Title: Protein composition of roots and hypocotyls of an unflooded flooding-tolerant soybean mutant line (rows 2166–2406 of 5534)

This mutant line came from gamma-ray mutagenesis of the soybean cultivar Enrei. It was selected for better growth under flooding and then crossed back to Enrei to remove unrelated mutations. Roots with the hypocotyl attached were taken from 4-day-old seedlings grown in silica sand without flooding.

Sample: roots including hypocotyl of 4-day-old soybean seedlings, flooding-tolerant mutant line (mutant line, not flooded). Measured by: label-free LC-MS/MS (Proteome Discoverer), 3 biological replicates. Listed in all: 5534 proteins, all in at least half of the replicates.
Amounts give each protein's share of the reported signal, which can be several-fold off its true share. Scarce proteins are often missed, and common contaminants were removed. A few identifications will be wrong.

rank	symbol	name	amount (ppm)
2166	GLYMA_12G078100	RuBisCO large subunit-binding protein subunit alpha, chloroplastic	42
2167	LOC100802280	UDP-glucose 6-dehydrogenase	42
2168	LOC100776439	J domain-containing protein	42
2169	LOC100789864	DAO domain-containing protein	42
2170	LOC100500080	Stress-response A/B barrel domain-containing protein	42
2171	LOC102663900	Spermidine hydroxycinnamoyl transferase	42
2172	LOC100787860	L-arabinokinase	42
2173	GLYMA_03G128300	Glutamine amidotransferase type-2 domain-containing protein	42
2174	LOC100809968	HP domain-containing protein	42
2175	J7EPL5	Ketol-acid reductoisomerase	42
2176	LOC100811200	t-SNARE coiled-coil homology domain-containing protein	42
2177	LOC100789772	O-fucosyltransferase family protein	41
2178	SEOf	Sieve element occlusion f	41
2179	LOC100804285	Elongation factor Ts, mitochondrial	41
2180	LOC100170733	alanine--glyoxylate transaminase	41
2181	LOC100790013	Xyloglucan endotransglucosylase/hydrolase	41
2182	LOC100815799	Signal recognition particle 54 kDa protein	41
2183	LOC100306624	60S ribosomal protein L35	41
2184	LOC100809121	LIM zinc-binding domain-containing protein	41
2185	GLYMA_05G055500	Elongation factor G, chloroplastic	41
2186	LOC100790443	non-specific serine/threonine protein kinase	41
2187	LOC100803705	CNNM transmembrane domain-containing protein	41
2188	C6T1S9	Signal recognition particle 14 kDa protein	41
2189	LOC100819162	Delta(3)-Delta(2)-enoyl-CoA isomerase	41
2190	C6TH02	GOLD domain-containing protein	41
2191	GLYMA_02G299400	FCP1 homology domain-containing protein	41
2192	LOC100809101	Gln-synt_C domain-containing protein	41
2193	GLYMA_17G242300	SCP2 domain-containing protein	41
2194	GLYMA_11G170300	Asparagine synthetase [glutamine-hydrolyzing]	41
2195	LOC100799485	60S ribosomal protein L27	41
2196	LOC100790890	Beta_elim_lyase domain-containing protein	41
2197	GLYMA_14G176600	Phospho-2-dehydro-3-deoxyheptonate aldolase	41
2198	GLYMA_13G004600	AP complex subunit sigma	41
2199	C6TJ00	Peptidylprolyl isomerase	41
2200	LOC100800668	PKS_ER domain-containing protein	41
2201	LOC100301880	Peroxisomal biogenesis factor 11 family protein	41
2202	GLYMA_19G131500	Pyrroline-5-carboxylate reductase	41
2203	LOC100818066	Flavin-containing monooxygenase	41
2204	LOC100780174	Uncharacterized protein	41
2205	LOC100811808	TOG domain-containing protein	40
2206	GLYMA_10G019600	Heat shock factor binding protein	40
2207	LOC100780863	Protein CASP	40
2208	CYP51	Peptidyl-prolyl cis-trans isomerase	40
2209	LOC100782678	3-hydroxyisobutyrate dehydrogenase-like 1, mitochondrial	40
2210	GLYMA_12G032500	HECT domain-containing protein	40
2211	GLYMA_19G248600	EF-hand domain-containing protein	40
2212	LOC100804602	C2 domain-containing protein	40
2213	LOC100798944	GrpE protein homolog	40
2214	LOC100793134	VHS domain-containing protein	40
2215	GmCHR6	Chalcone reductase	40
2216	LOC100780618	ABC transporter B family member 19	40
2217	MAPK2	Mitogen-activated protein kinase	40
2218	IF7GT5	Glycosyltransferase	40
2219	GLYMA_02G136000	Fe2OG dioxygenase domain-containing protein	40
2220	LOC100810467	PB1 domain-containing protein	40
2221	LOC100790793	WD_REPEATS_REGION domain-containing protein	40
2222	LOC100779969	SHSP domain-containing protein	40
2223	LOC100808698	5'-nucleotidase	40
2224	C6T2R9	Thioredoxin domain-containing protein	40
2225	LOC100499929	Cytochrome c domain-containing protein	40
2226	LOC100793566	NADH:ubiquinone reductase (non-electrogenic)	40
2227	GLYMA_16G028900	4-hydroxy-tetrahydrodipicolinate reductase	40
2228	LOC100499698	UBC core domain-containing protein	40
2229	C6SVJ6	Signal peptidase complex subunit 2	39
2230	LOC100787805	H(+)-exporting diphosphatase	39
2231	GLYMA_03G222100	Uncharacterized protein	39
2232	LOC100794711	NmrA domain-containing protein	39
2233	GLYMA_18G208300	Glycosyltransferase	39
2234	LOC100780723	Secretory carrier-associated membrane protein	39
2235	C6T8X3	RNA helicase	39
2236	LOC100789754	Homoserine kinase	39
2237	C6SVD3	Peptidylprolyl isomerase	39
2238	LOC100804911	WPP domain-containing protein	39
2239	LOC100805072	Coatomer subunit alpha	39
2240	LOC100817943	60S ribosomal protein L27	39
2241	LOC100808777	Transmembrane 9 superfamily member	39
2242	Q944T1	Inosine-5'-monophosphate dehydrogenase-like protein	39
2243	C6T7X6	Signal peptidase I	39
2244	LOC100787300	Transmembrane 9 superfamily member	39
2245	LOC100819847	Pyrophosphate--fructose 6-phosphate 1-phosphotransferase subunit alpha	39
2246	LOC100500307	SHSP domain-containing protein	39
2247	C6TC08	3-oxoacyl-[acyl-carrier-protein] reductase	39
2248	LOC100805131	RRM domain-containing protein	39
2249	C6SYQ5	GLTP domain-containing protein	39
2250	LOC100784894	eIF-2B GDP-GTP exchange factor subunit epsilon	39
2251	LOC100780410	TBCC domain-containing protein 1	39
2252	LOC100782892	Pectinesterase	39
2253	LOC100792948	Fn3_like domain-containing protein	39
2254	C6TN22	Uncharacterized protein	39
2255	GLYMA_12G201900	Ribosomal_S7 domain-containing protein	39
2256	LOC100797636	Arogenate dehydratase	39
2257	LOC100816527	Cystatin domain-containing protein	39
2258	LOC100782562	N-acetyltransferase domain-containing protein	39
2259	LOC100778459	Uncharacterized protein	39
2260	LOC100784551	Sec23/Sec24 trunk domain-containing protein	39
2261	LOC100789132	Proteasome assembly chaperone 1	39
2262	LOC100777821	RRM domain-containing protein	39
2263	LOC100778879	Polyadenylate-binding protein	39
2264	LOC100817904	tRNA_edit domain-containing protein	38
2265	C6TFM1	Cysteine proteinase	38
2266	LOC100803958	EGF_CA domain-containing protein	38
2267	LOC100783456	Conserved oligomeric Golgi complex subunit 1	38
2268	LOC100806180	SERPIN domain-containing protein	38
2269	GLYMA_03G069600	UMP pyrophosphorylase	38
2270	LOC100802215	Glycosyltransferase	38
2271	HrBP1	Harpin binding protein 1	38
2272	LOC100785725	Cysteine desulfurase	38
2273	LOC100786604	Uncharacterized protein	38
2274	GLYMA_02G160500	HMA domain-containing protein	38
2275	LOC100818755	ATP-dependent 6-phosphofructokinase	38
2276	LOC100784072	Alpha-galactosidase	38
2277	LOC100798485	33 kDa subunit of oxygen evolving system of photosystem II	38
2278	C6SVN9	ATP synthase subunit epsilon, mitochondrial	38
2279	LOC100807919	YTH domain-containing protein	38
2280	LOC100797543	Subtilisin-like protease	38
2281	GLYMA_02G277700	Phytocyanin domain-containing protein	38
2282	LOC100527228	Calcyclin-binding protein	37
2283	LOC100170729	Peroxisomal 3-hydroxyisobutyryl-coenzyme A hydrolase	37
2284	LOC100796239	MBD domain-containing protein	37
2285	GF14A	SGF14a	37
2286	LOC100778397	Str_synth domain-containing protein	37
2287	LOC100794766	GrpE protein homolog	37
2288	LOC100809596	RuvB-like helicase	37
2289	LOC100305508	Uncharacterized protein	37
2290	GLYMA_U025900	PPM-type phosphatase domain-containing protein	37
2291	LOC100305447	Disease resistance protein/LRR protein-related protein	37
2292	LOC100785706	UspA domain-containing protein	37
2293	LOC100794995	SEC7 domain-containing protein	37
2294	LOC100800029	PAP_fibrillin domain-containing protein	37
2295	GLYMA_10G243600	Aldo_ket_red domain-containing protein	37
2296	LOC100808837	NEDD8-activating enzyme E1 catalytic subunit	37
2297	LOC100784963	LEA_2 domain-containing protein	37
2298	CYP97C10	Protein LUTEIN DEFICIENT 5, chloroplastic	37
2299	LOC100787083	EF-hand domain-containing protein	37
2300	C6TA07	WD_REPEATS_REGION domain-containing protein	37
2301	LOC100820273	Glycosyltransferase	37
2302	LOC100785630	Protein disulfide-isomerase	37
2303	GLYMA_12G010300	Sec16 Sec23-binding domain-containing protein	37
2304	LOC102662178	Protein kinase domain-containing protein	37
2305	LOC100799034	6-phosphogluconate dehydrogenase, decarboxylating	37
2306	LOC100797345	Peptidase A1 domain-containing protein	37
2307	GLYMA_09G061000	Ribosomal protein L30 ferredoxin-like fold domain-containing protein	37
2308	LOC100780005	Uridine kinase	37
2309	LOC100780059	Golgi to ER traffic protein 4 homolog	37
2310	LOC100778070	Enhancer of mRNA-decapping protein 4 WD40 repeat region domain-containing protein	37
2311	LOC100499700	Remorin	37
2312	LOC100819224	ATP synthase delta chain, chloroplastic	37
2313	GSTL3	Lambda class glutathione S-transferase	37
2314	LOC100807708	ER membrane protein complex subunit 1	37
2315	LOC100778528	BolA-like protein	37
2316	C6TAV3	eIF2B_5 domain-containing protein	37
2317	C6SY97	Mitochondrial pyruvate carrier	37
2318	GLYMA_12G224800	Proton pump-interactor 1	37
2319	GLYMA_17G109500	Uncharacterized protein	36
2320	LOC100789764	Phospho-2-dehydro-3-deoxyheptonate aldolase	36
2321	LOC100777131	Glutathione hydrolase	36
2322	LOC100813135	K Homology domain-containing protein	36
2323	GLYMA_14G223500	Catalase	36
2324	GLYMA_12G135200	Trafficking protein particle complex subunit	36
2325	aos1	Allene oxide synthase	36
2326	LOC100804747	Lipid-binding serum glycoprotein C-terminal domain-containing protein	36
2327	LOC100802336	Clp R domain-containing protein	36
2328	LOC100816354	AAA domain-containing protein	36
2329	LOC100800000	DUF7906 domain-containing protein	36
2330	LOC100791916	Heparanase-like protein 3	36
2331	GLYMA_17G002400	4-diphosphocytidyl-2C-methyl-D-erythritol synthase	36
2332	PDIS-2	Protein disulfide-isomerase	36
2333	LOC100788547	RWD domain-containing protein	36
2334	LOC100801564	Malic enzyme	36
2335	LOC100305543	PITH domain-containing protein	36
2336	LOC100814972	ATP:AMP phosphotransferase	36
2337	LOC100778253	Epimerase domain-containing protein	36
2338	LOC100799852	Vps53_N domain-containing protein	36
2339	LOC100804190	LysM domain-containing protein	36
2340	LOC100788381	Peptidase_M24 domain-containing protein	36
2341	LOC100777954	Alpha-galactosidase	36
2342	GLYMA_13G362800	DUF642 domain-containing protein	36
2343	LOC100818476	PMR5N domain-containing protein	36
2344	LOC100795651	Alpha-mannosidase	36
2345	LOC100800526	Anthranilate phosphoribosyltransferase	36
2346	LOC100812491	PKS_ER domain-containing protein	36
2347	LOC100500620	Uncharacterized protein	36
2348	LOC100789110	ENTH domain-containing protein	35
2349	LOC100802802	Threonine dehydratase	35
2350	LOC100819272	t-SNARE coiled-coil homology domain-containing protein	35
2351	LOC100793485	Eukaryotic translation initiation factor 3 subunit I	35
2352	GLYMA_08G061200	NAD(P)H dehydrogenase (quinone)	35
2353	LOC100780323	Protein kinase domain-containing protein	35
2354	LOC100527886	Methyltransferase	35
2355	LOC100819739	CCT-theta	35
2356	LOC100779765	Cytochrome b5 heme-binding domain-containing protein	35
2357	LOC100796129	Component of oligomeric Golgi complex 7	35
2358	GLYMA_05G134900	Uncharacterized protein	35
2359	LOC100818483	6,7-dimethyl-8-ribityllumazine synthase	35
2360	GLYMA_11G230000	Phosphoinositide phospholipase C	35
2361	LOC100809656	Glutamyl-tRNA synthetase	35
2362	LOC100815477	Lipoxygenase	35
2363	GLYMA_01G245400	UVR domain-containing protein	35
2364	GLYMA_10G123200	LRRcap domain-containing protein	35
2365	LOC100819012	HECT-type E3 ubiquitin transferase	35
2366	LOC100786164	PH domain-containing protein	35
2367	LOC100784533	DUF7733 domain-containing protein	35
2368	LOC100784739	RNA helicase	35
2369	GLYMA_19G008100	Lipase_GDSL domain-containing protein	35
2370	C6T8H5	Tubulin gamma chain	35
2371	LOC100780778	ATP-synt_DE_N domain-containing protein	35
2372	LOC100785169	Arf-GAP domain-containing protein	35
2373	LOC100793382	Uncharacterized protein	35
2374	LOC100801697	Signal peptide peptidase	35
2375	C6TNK6	Translocase of chloroplast	35
2376	GLYMA_16G001700	Uncharacterized protein	35
2377	LOC100780015	Ricin B lectin domain-containing protein	35
2378	LOC100802937	ALOG domain-containing protein	35
2379	LOC102663764	Methyltransf_2 domain-containing protein	35
2380	LOC100808905	Histone acetyltransferase	35
2381	LOC100781998	DUF7894 domain-containing protein	35
2382	F3H2	Flavanone 3-hydroxylase	35
2383	LOC100499908	Uncharacterized protein	35
2384	GLYMA_03G193800	IU_nuc_hydro domain-containing protein	35
2385	LOC100818443	Phosphomevalonate kinase	34
2386	LOC100814032	Mitochondrial adenine nucleotide transporter ADNT1	34
2387	LOC100804422	Plasma membrane ATPase	34
2388	C6TLG8	Uncharacterized protein	34
2389	GLYMA_02G166300	FAD-binding PCMH-type domain-containing protein	34
2390	LOC100814878	Zinc finger ZPR1-type domain-containing protein	34
2391	LOC100805344	Sucrose synthase	34
2392	LOC100787619	Subtilisin-like protease SBT2.6	34
2393	LOC100806865	ABC transporter domain-containing protein	34
2394	LOC100812549	CN hydrolase domain-containing protein	34
2395	LOC100305932	Ferredoxin	34
2396	LOC100788318	Monocopper oxidase-like protein SKU5	34
2397	LOC100170726	Peroxisomal short-chain dehydrogenase/reductase family protein	34
2398	LOC100814036	Dipeptidylpeptidase IV N-terminal domain-containing protein	34
2399	LOC100790016	Protein kinase domain-containing protein	34
2400	GLYMA_14G061500	Uncharacterized protein	34
2401	LOC100499901	Ubiquitin-fold modifier-conjugating enzyme 1	34
2402	LOC100784850	Trafficking protein particle complex II-specific subunit 120 homolog	34
2403	GLYMA_01G027300	MHD domain-containing protein	34
2404	LOC100799363	Reticulon-like protein	34
2405	LOC100796818	Peptidase A1 domain-containing protein	34
2406	LOC100807276	Phosphoribosyl-AMP cyclohydrolase	34